# Protein abundance in human A549 lung adenocarcinoma cells (Lys-C digest, iodoacetamide alkylation) (1 to 219 of 1757)

Extracts of the human lung adenocarcinoma cell line A549 were reduced, alkylated on cysteine with iodoacetamide and digested with the endoprotease Lys-C, which cuts only after lysine, before label-free data-dependent LC-MS/MS. This conventional preparation served as the reference in a study testing cysteine S-aminoethylation, which turns cysteine into a lysine-like residue that Lys-C can also cleave, as a way to widen proteome coverage, especially of membrane proteins.

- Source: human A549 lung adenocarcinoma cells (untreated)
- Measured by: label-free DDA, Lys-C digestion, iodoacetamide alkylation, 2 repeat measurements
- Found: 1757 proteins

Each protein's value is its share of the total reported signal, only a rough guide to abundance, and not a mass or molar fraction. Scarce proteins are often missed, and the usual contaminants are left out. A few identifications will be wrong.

| rank | gene name | accession | protein | share (ppm) | seen in |
| --- | --- | --- | --- | --- | --- |
| 1 | KRT8 | P05787 | Keratin, type II cytoskeletal 8 | 37000 | 2/2 |
| 2 | KRT18 | P05783 | Keratin, type I cytoskeletal 18 | 37000 | 2/2 |
| 3 | H2BC14/H2BC15/H2BC9/… | Q99879 | Histone H2B type 1-M | 32000 | 2/2 |
| 4 | ENO1 | P06733 | Alpha-enolase | 23000 | 2/2 |
| 5 | ANXA2/ANXA2P2 | P07355 | Annexin A2 | 22000 | 2/2 |
| 6 | GAPDH | P04406 | Glyceraldehyde-3-phosphate dehydrogenase | 20000 | 2/2 |
| 7 | HSPD1 | P10809 | 60 kDa heat shock protein, mitochondrial | 15000 | 2/2 |
| 8 | PKM | P14618 | Pyruvate kinase PKM | 15000 | 2/2 |
| 9 | ACTB | P60709 | Actin, cytoplasmic 1 | 14000 | 2/2 |
| 10 | HSPE1 | P61604 | 10 kDa heat shock protein, mitochondrial | 14000 | 2/2 |
| 11 | H2AC14/H2AC12/H2AC11 | Q99878 | Histone H2A type 1-J | 14000 | 2/2 |
| 12 | AKR1C2 | P52895 | Aldo-keto reductase family 1 member C2 | 14000 | 2/2 |
| 13 | ALDH1A1 | P00352 | Aldehyde dehydrogenase 1A1 | 13000 | 2/2 |
| 14 | NPM1 | P06748 | Nucleophosmin | 12000 | 2/2 |
| 15 | HSPA9 | P38646 | Stress-70 protein, mitochondrial | 11000 | 2/2 |
| 16 | H4C1 | P62805 | Histone H4 | 9900 | 2/2 |
| 17 | HSPA8 | P11142 | Heat shock cognate 71 kDa protein | 9900 | 2/2 |
| 18 | ANXA1 | P04083 | Annexin A1 | 9800 | 2/2 |
| 19 | AKR1B10 | O60218 | Aldo-keto reductase family 1 member B10 | 9100 | 2/2 |
| 20 | H3C1/H3C15/H3-3A/… | P68431 | Histone H3.1 | 9000 | 2/2 |
| 21 | P4HB | P07237 | Protein disulfide-isomerase | 8700 | 2/2 |
| 22 | PLEC | Q15149 | Plectin | 8600 | 2/2 |
| 23 | NCL | P19338 | Nucleolin | 7900 | 2/2 |
| 24 | FLNA | P21333 | Filamin-A | 7600 | 2/2 |
| 25 | VIM | P08670 | Vimentin | 7200 | 2/2 |
| 26 | MYH9 | P35579 | Myosin-9 | 7100 | 2/2 |
| 27 | AHNAK | Q09666 | Neuroblast differentiation-associated protein AHNAK | 6500 | 2/2 |
| 28 | CFL1 | P23528 | Cofilin-1 | 6500 | 2/2 |
| 29 | ACTN4 | O43707 | Alpha-actinin-4 | 6500 | 2/2 |
| 30 | HSPA5 | P11021 | Endoplasmic reticulum chaperone BiP | 6200 | 2/2 |
| 31 | HSP90AB1 | P08238 | Heat shock protein HSP 90-beta | 6100 | 2/2 |
| 32 | H1-3 | P16402 | Histone H1.3 | 6100 | 2/2 |
| 33 | PFN1 | P07737 | Profilin-1 | 5900 | 2/2 |
| 34 | EEF1A1/EEF1A1P5 | P68104 | Elongation factor 1-alpha 1 | 5900 | 2/2 |
| 35 | PDIA3 | P30101 | Protein disulfide-isomerase A3 | 5600 | 2/2 |
| 36 | TKT | P29401 | Transketolase | 5500 | 2/2 |
| 37 | TPI1 | P60174 | Triosephosphate isomerase | 5400 | 2/2 |
| 38 | TMSB4X | P62328 | Thymosin beta-4 | 5300 | 2/2 |
| 39 | PGK1 | P00558 | Phosphoglycerate kinase 1 | 5100 | 2/2 |
| 40 | MDH2 | P40926 | Malate dehydrogenase, mitochondrial | 4900 | 2/2 |
| 41 | PPIA | P62937 | Peptidyl-prolyl cis-trans isomerase A | 4900 | 2/2 |
| 42 | H1-2 | P16403 | Histone H1.2 | 4600 | 2/2 |
| 43 | LDHB | P07195 | L-lactate dehydrogenase B chain | 4600 | 2/2 |
| 44 | BASP1 | P80723 | Brain acid soluble protein 1 | 4600 | 2/2 |
| 45 | PDIA4 | P13667 | Protein disulfide-isomerase A4 | 4500 | 2/2 |
| 46 | TUBB/TUBB4B | P07437 | Tubulin beta chain | 4200 | 2/2 |
| 47 | ATP5F1A | P25705 | ATP synthase F(1) complex subunit alpha, mitochondrial | 4000 | 2/2 |
| 48 | HNRNPA2B1 | P22626 | Heterogeneous nuclear ribonucleoproteins A2/B1 | 4000 | 2/2 |
| 49 | FLNB | O75369 | Filamin-B | 4000 | 2/2 |
| 50 | HSP90B1 | P14625 | Endoplasmin | 3900 | 2/2 |
| 51 | CPS1 | P31327 | Carbamoyl-phosphate synthase [ammonia], mitochondrial | 3900 | 2/2 |
| 52 | XRCC6 | P12956 | X-ray repair cross-complementing protein 6 | 3500 | 2/2 |
| 53 | LDHA | P00338 | L-lactate dehydrogenase A chain | 3500 | 2/2 |
| 54 | GPI | P06744 | Glucose-6-phosphate isomerase | 3400 | 2/2 |
| 55 | HNRNPA1/HNRNPA1L2 | P09651 | Heterogeneous nuclear ribonucleoprotein A1 | 3400 | 2/2 |
| 56 | CALM1 | P62158 | Calmodulin | 3400 | 2/2 |
| 57 | H2AC21 | Q8IUE6 | Histone H2A type 2-B | 3300 | 2/2 |
| 58 | SLC25A5 | P05141 | ADP/ATP translocase 2 | 3300 | 2/2 |
| 59 | TUBA1B | P68363 | Tubulin alpha-1B chain | 3200 | 2/2 |
| 60 | ALDOA | P04075 | Fructose-bisphosphate aldolase A | 3200 | 2/2 |
| 61 | TMSB10 | P63313 | Thymosin beta-10 | 3100 | 2/2 |
| 62 | RRBP1 | Q9P2E9 | Ribosome-binding protein 1 | 3100 | 2/2 |
| 63 | RPS7 | P62081 | Small ribosomal subunit protein eS7 | 3100 | 2/2 |
| 64 | HNRNPA3 | P51991 | Heterogeneous nuclear ribonucleoprotein A3 | 3000 | 2/2 |
| 65 | RPL17 | P18621 | Large ribosomal subunit protein uL22 | 2900 | 2/2 |
| 66 | PTMA | P06454 | Prothymosin alpha | 2900 | 2/2 |
| 67 | HNRNPU | Q00839 | Heterogeneous nuclear ribonucleoprotein U | 2900 | 2/2 |
| 68 | H1-4 | P10412 | Histone H1.4 | 2800 | 2/2 |
| 69 | AKR1C1 | Q04828 | Aldo-keto reductase family 1 member C1 | 2700 | 2/2 |
| 70 | IMMT | Q16891 | MICOS complex subunit MIC60 | 2500 | 2/2 |
| 71 | VCP | P55072 | Transitional endoplasmic reticulum ATPase | 2500 | 2/2 |
| 72 | RPL5 | P46777 | Large ribosomal subunit protein uL18 | 2500 | 2/2 |
| 73 | UGDH | O60701 | UDP-glucose 6-dehydrogenase | 2500 | 2/2 |
| 74 | AKR1C3 | P42330 | Aldo-keto reductase family 1 member C3 | 2400 | 2/2 |
| 75 | G6PD | P11413 | Glucose-6-phosphate 1-dehydrogenase | 2300 | 2/2 |
| 76 | HSP90AA1 | P07900 | Heat shock protein HSP 90-alpha | 2300 | 2/2 |
| 77 | PTBP1 | P26599 | Polypyrimidine tract-binding protein 1 | 2200 | 2/2 |
| 78 | H2AC18/H2AC20 | Q6FI13 | Histone H2A type 2-A | 2200 | 1/2 |
| 79 | SPTAN1 | Q13813 | Spectrin alpha chain, non-erythrocytic 1 | 2200 | 2/2 |
| 80 | ATP2A2 | P16615 | Sarcoplasmic/endoplasmic reticulum calcium ATPase 2 | 2200 | 2/2 |
| 81 | ACTG2/ACTA1/ACTC1/… | P63267 | Actin, gamma-enteric smooth muscle | 2200 | 2/2 |
| 82 | CCT2 | P78371 | T-complex protein 1 subunit beta | 2200 | 2/2 |
| 83 | S100A10 | P60903 | Protein S100-A10 | 2200 | 2/2 |
| 84 | RPS3A | P61247 | Small ribosomal subunit protein eS1 | 2200 | 2/2 |
| 85 | GSTP1 | P09211 | Glutathione S-transferase P | 2200 | 2/2 |
| 86 | HSPA1A/HSPA1B | P0DMV8 | Heat shock 70 kDa protein 1A | 2100 | 2/2 |
| 87 | ETFA | P13804 | Electron transfer flavoprotein subunit alpha, mitochondrial | 2100 | 2/2 |
| 88 | RAB1A | P62820 | Ras-related protein Rab-1A | 2100 | 2/2 |
| 89 | EEF2 | P13639 | Elongation factor 2 | 2100 | 2/2 |
| 90 | TPM4 | P67936 | Tropomyosin alpha-4 chain | 2100 | 2/2 |
| 91 | MAP1B | P46821 | Microtubule-associated protein 1B | 2100 | 2/2 |
| 92 | MACROH2A1 | O75367 | Core histone macro-H2A.1 | 2000 | 2/2 |
| 93 | TLN1 | Q9Y490 | Talin-1 | 2000 | 2/2 |
| 94 | TPM2 | P07951 | Tropomyosin beta chain | 2000 | 2/2 |
| 95 | CCT6A | P40227 | T-complex protein 1 subunit zeta | 2000 | 2/2 |
| 96 | PA2G4 | Q9UQ80 | Proliferation-associated protein 2G4 | 2000 | 2/2 |
| 97 | C1QBP | Q07021 | Complement component 1 Q subcomponent-binding protein, mitochondrial | 1900 | 2/2 |
| 98 | RPL23A | P62750 | Large ribosomal subunit protein uL23 | 1900 | 2/2 |
| 99 | NQO1 | P15559 | NAD(P)H dehydrogenase [quinone] 1 | 1900 | 2/2 |
| 100 | YWHAZ | P63104 | 14-3-3 protein zeta/delta | 1900 | 2/2 |
| 101 | SLC3A2 | P08195 | Amino acid transporter heavy chain SLC3A2 | 1900 | 2/2 |
| 102 | ASPH | Q12797 | Aspartyl/asparaginyl beta-hydroxylase | 1800 | 2/2 |
| 103 | SPTBN1 | Q01082 | Spectrin beta chain, non-erythrocytic 1 | 1800 | 2/2 |
| 104 | MYL6 | P60660 | Myosin light polypeptide 6 | 1800 | 2/2 |
| 105 | CCT8 | P50990 | T-complex protein 1 subunit theta | 1800 | 2/2 |
| 106 | PHB2 | Q99623 | Prohibitin-2 | 1700 | 2/2 |
| 107 | ETFB | P38117 | Electron transfer flavoprotein subunit beta | 1700 | 2/2 |
| 108 | CCT4 | P50991 | T-complex protein 1 subunit delta | 1700 | 2/2 |
| 109 | CDC42 | P60953 | Cell division control protein 42 homolog | 1700 | 2/2 |
| 110 | ECH1 | Q13011 | Delta(3,5)-Delta(2,4)-dienoyl-CoA isomerase, mitochondrial | 1700 | 2/2 |
| 111 | VDAC1 | P21796 | Non-selective voltage-gated ion channel VDAC1 | 1700 | 2/2 |
| 112 | RPL8 | P62917 | Large ribosomal subunit protein uL2 | 1700 | 2/2 |
| 113 | YBX3 | P16989 | Y-box-binding protein 3 | 1700 | 2/2 |
| 114 | RPS17 | P08708 | Small ribosomal subunit protein eS17 | 1600 | 2/2 |
| 115 | KTN1 | Q86UP2 | Kinectin | 1600 | 2/2 |
| 116 | TMOD3 | Q9NYL9 | Tropomodulin-3 | 1600 | 2/2 |
| 117 | ATP1A1 | P05023 | Sodium/potassium-transporting ATPase subunit alpha-1 | 1600 | 2/2 |
| 118 | HADHA | P40939 | Trifunctional enzyme subunit alpha, mitochondrial | 1600 | 2/2 |
| 119 | ATP5F1B | P06576 | ATP synthase F(1) complex subunit beta, mitochondrial | 1600 | 2/2 |
| 120 | HSPB1 | P04792 | Heat shock protein beta-1 | 1600 | 2/2 |
| 121 | SLC7A5 | Q01650 | Large neutral amino acids transporter small subunit 1 | 1600 | 2/2 |
| 122 | RPL10A | P62906 | Large ribosomal subunit protein uL1 | 1600 | 2/2 |
| 123 | H2AZ1 | P0C0S5 | Histone H2A.Z | 1500 | 2/2 |
| 124 | ECHS1 | P30084 | Enoyl-CoA hydratase, mitochondrial | 1500 | 2/2 |
| 125 | RAB11A/RAB11B | P62491 | Ras-related protein Rab-11A | 1500 | 2/2 |
| 126 | PRDX1 | Q06830 | Peroxiredoxin-1 | 1500 | 2/2 |
| 127 | KRT7 | P08729 | Keratin, type II cytoskeletal 7 | 1500 | 2/2 |
| 128 | YBX1 | P67809 | Y-box-binding protein 1 | 1500 | 2/2 |
| 129 | KYNU | Q16719 | Kynureninase | 1500 | 2/2 |
| 130 | ATIC | P31939 | Bifunctional purine biosynthesis protein ATIC | 1500 | 2/2 |
| 131 | TAGLN2 | P37802 | Transgelin-2 | 1500 | 2/2 |
| 132 | RPL13 | P26373 | Large ribosomal subunit protein eL13 | 1400 | 2/2 |
| 133 | PRDX5 | P30044 | Peroxiredoxin-5, mitochondrial | 1400 | 2/2 |
| 134 | ITGB1 | P05556 | Integrin beta-1 | 1400 | 2/2 |
| 135 | CALR | P27797 | Calreticulin | 1400 | 2/2 |
| 136 | CTTN | Q14247 | Src substrate cortactin | 1400 | 2/2 |
| 137 | LRPPRC | P42704 | Leucine-rich PPR motif-containing protein, mitochondrial | 1400 | 2/2 |
| 138 | AHNAK2 | Q8IVF2 | Protein AHNAK2 | 1400 | 2/2 |
| 139 | PDIA6 | Q15084 | Protein disulfide-isomerase A6 | 1400 | 2/2 |
| 140 | LMNA | P02545 | Prelamin-A/C | 1400 | 2/2 |
| 141 | CCT5 | P48643 | T-complex protein 1 subunit epsilon | 1300 | 2/2 |
| 142 | HNRNPK | P61978 | Heterogeneous nuclear ribonucleoprotein K | 1300 | 2/2 |
| 143 | ANXA4 | P09525 | Annexin A4 | 1300 | 2/2 |
| 144 | MSN | P26038 | Moesin | 1300 | 2/2 |
| 145 | RPL29 | P47914 | Large ribosomal subunit protein eL29 | 1300 | 2/2 |
| 146 | TMPO | P42166 | Lamina-associated polypeptide 2, isoform alpha | 1300 | 2/2 |
| 147 | YWHAG | P61981 | 14-3-3 protein gamma | 1300 | 2/2 |
| 148 | RPL18 | Q07020 | Large ribosomal subunit protein eL18 | 1300 | 2/2 |
| 149 | EZR | P15311 | Ezrin | 1300 | 2/2 |
| 150 | NUMA1 | Q14980 | Nuclear mitotic apparatus protein 1 | 1300 | 2/2 |
| 151 | KHSRP | Q92945 | Far upstream element-binding protein 2 | 1300 | 2/2 |
| 152 | CKAP4 | Q07065 | Cytoskeleton-associated protein 4 | 1300 | 2/2 |
| 153 | HNRNPM | P52272 | Heterogeneous nuclear ribonucleoprotein M | 1300 | 2/2 |
| 154 | RPS6 | P62753 | Small ribosomal subunit protein eS6 | 1200 | 2/2 |
| 155 | CANX | P27824 | Calnexin | 1200 | 2/2 |
| 156 | RPSA | P08865 | Small ribosomal subunit protein uS2 | 1200 | 2/2 |
| 157 | TMED10 | P49755 | Transmembrane emp24 domain-containing protein 10 | 1200 | 2/2 |
| 158 | TCP1 | P17987 | T-complex protein 1 subunit alpha | 1200 | 2/2 |
| 159 | HMGA1 | P17096 | High mobility group protein HMG-I/HMG-Y | 1200 | 2/2 |
| 160 | MARCKS | P29966 | Myristoylated alanine-rich C-kinase substrate | 1200 | 2/2 |
| 161 | TPR | P12270 | Nucleoprotein TPR | 1200 | 2/2 |
| 162 | LMNB1 | P20700 | Lamin-B1 | 1200 | 2/2 |
| 163 | RPL6 | Q02878 | Large ribosomal subunit protein eL6 | 1200 | 2/2 |
| 164 | HNRNPDL | O14979 | Heterogeneous nuclear ribonucleoprotein D-like | 1200 | 2/2 |
| 165 | RPS11 | P62280 | Small ribosomal subunit protein uS17 | 1200 | 2/2 |
| 166 | HNRNPL | P14866 | Heterogeneous nuclear ribonucleoprotein L | 1100 | 2/2 |
| 167 | XRCC5 | P13010 | X-ray repair cross-complementing protein 5 | 1100 | 2/2 |
| 168 | UBA1 | P22314 | Ubiquitin-like modifier-activating enzyme 1 | 1100 | 2/2 |
| 169 | ILF3 | Q12906 | Interleukin enhancer-binding factor 3 | 1100 | 2/2 |
| 170 | EIF5A/EIF5AL1 | P63241 | Eukaryotic translation initiation factor 5A-1 | 1100 | 2/2 |
| 171 | EPRS1 | P07814 | Bifunctional glutamate/proline--tRNA ligase | 1100 | 2/2 |
| 172 | HDLBP | Q00341 | Vigilin | 1100 | 2/2 |
| 173 | VAPA | Q9P0L0 | Vesicle-associated membrane protein-associated protein A | 1100 | 2/2 |
| 174 | DPYSL2 | Q16555 | Dihydropyrimidinase-related protein 2 | 1100 | 2/2 |
| 175 | RPL9 | P32969 | Large ribosomal subunit protein uL6 | 1100 | 2/2 |
| 176 | VDAC2 | P45880 | Non-selective voltage-gated ion channel VDAC2 | 1100 | 2/2 |
| 177 | PCNA | P12004 | Proliferating cell nuclear antigen | 1100 | 2/2 |
| 178 | RPS9 | P46781 | Small ribosomal subunit protein uS4 | 1100 | 2/2 |
| 179 | LASP1 | Q14847 | LIM and SH3 domain protein 1 | 1100 | 2/2 |
| 180 | PHB1 | P35232 | Prohibitin 1 | 1100 | 2/2 |
| 181 | HNRNPAB | Q99729 | Heterogeneous nuclear ribonucleoprotein A/B | 1000 | 2/2 |
| 182 | RPL7A | P62424 | Large ribosomal subunit protein eL8 | 1000 | 2/2 |
| 183 | ACTN1 | P12814 | Alpha-actinin-1 | 1000 | 2/2 |
| 184 | TUFM | P49411 | Elongation factor Tu, mitochondrial | 1000 | 2/2 |
| 185 | PARP1 | P09874 | Poly [ADP-ribose] polymerase 1 | 1000 | 2/2 |
| 186 | SQSTM1 | Q13501 | Sequestosome-1 | 1000 | 2/2 |
| 187 | POR | P16435 | NADPH--cytochrome P450 reductase | 1000 | 2/2 |
| 188 | RPS21 | P63220 | Small ribosomal subunit protein eS21 | 990 | 2/2 |
| 189 | RBMX/RBMXL1 | P38159 | RNA-binding motif protein, X chromosome | 990 | 2/2 |
| 190 | STMN1 | P16949 | Stathmin | 990 | 2/2 |
| 191 | SYNCRIP | O60506 | Heterogeneous nuclear ribonucleoprotein Q | 990 | 2/2 |
| 192 | KARS1 | Q15046 | Lysine--tRNA ligase | 980 | 2/2 |
| 193 | HNRNPA0 | Q13151 | Heterogeneous nuclear ribonucleoprotein A0 | 980 | 2/2 |
| 194 | AKR1B1 | P15121 | Aldo-keto reductase family 1 member B1 | 970 | 2/2 |
| 195 | TPM1 | P09493 | Tropomyosin alpha-1 chain | 970 | 2/2 |
| 196 | MTHFD1 | P11586 | C-1-tetrahydrofolate synthase, cytoplasmic | 940 | 2/2 |
| 197 | CCT7 | Q99832 | T-complex protein 1 subunit eta | 930 | 2/2 |
| 198 | STIP1 | P31948 | Stress-induced-phosphoprotein 1 | 930 | 2/2 |
| 199 | HNRNPD | Q14103 | Heterogeneous nuclear ribonucleoprotein D0 | 910 | 2/2 |
| 200 | PPIB | P23284 | Peptidyl-prolyl cis-trans isomerase B | 910 | 2/2 |
| 201 | CALD1 | Q05682 | Caldesmon | 900 | 2/2 |
| 202 | RPS8 | P62241 | Small ribosomal subunit protein eS8 | 900 | 2/2 |
| 203 | MAP4 | P27816 | Microtubule-associated protein 4 | 900 | 2/2 |
| 204 | CALU | O43852 | Calumenin | 890 | 2/2 |
| 205 | LRRC59 | Q96AG4 | Leucine-rich repeat-containing protein 59 | 880 | 2/2 |
| 206 | RPS4X | P62701 | Small ribosomal subunit protein eS4, X isoform | 880 | 2/2 |
| 207 | RPN1 | P04843 | Dolichyl-diphosphooligosaccharide--protein glycosyltransferase subunit 1 | 870 | 2/2 |
| 208 | RPL26/RPL26L1 | P61254 | Large ribosomal subunit protein uL24 | 870 | 2/2 |
| 209 | MKI67 | P46013 | Proliferation marker protein Ki-67 | 860 | 2/2 |
| 210 | SLC1A5 | Q15758 | Neutral amino acid transporter B(0) | 850 | 2/2 |
| 211 | ATP5PB | P24539 | ATP synthase peripheral stalk subunit b, mitochondrial | 850 | 2/2 |
| 212 | RAN | P62826 | GTP-binding nuclear protein Ran | 840 | 2/2 |
| 213 | PRKDC | P78527 | DNA-dependent protein kinase catalytic subunit | 840 | 2/2 |
| 214 | ANXA5 | P08758 | Annexin A5 | 840 | 2/2 |
| 215 | ALDH2 | P05091 | Aldehyde dehydrogenase, mitochondrial | 840 | 2/2 |
| 216 | FUS | P35637 | RNA-binding protein FUS | 840 | 2/2 |
| 217 | RPS3 | P23396 | Small ribosomal subunit protein uS3 | 830 | 2/2 |
| 218 | PABPC1/PABPC3 | P11940 | Polyadenylate-binding protein 1 | 830 | 2/2 |
| 219 | RPL22 | P35268 | Large ribosomal subunit protein eL22 | 820 | 2/2 |

Keratins 8 and 18, histones, glycolytic enzymes and chaperones lead the list, as expected for an epithelial carcinoma line. The aldo-keto reductases AKR1C2 and AKR1B10 and aldehyde dehydrogenase ALDH1A1 rank unusually high, matching the strong detoxification-enzyme expression A549 cells are known for, and the urea-cycle enzyme CPS1 is also prominent. Because Lys-C alone yields longer peptides than trypsin, coverage may favour proteins with well-spaced lysines. Values are each protein's share of total measured intensity rather than absolute amounts, and the two replicates are technical repeats of one sample.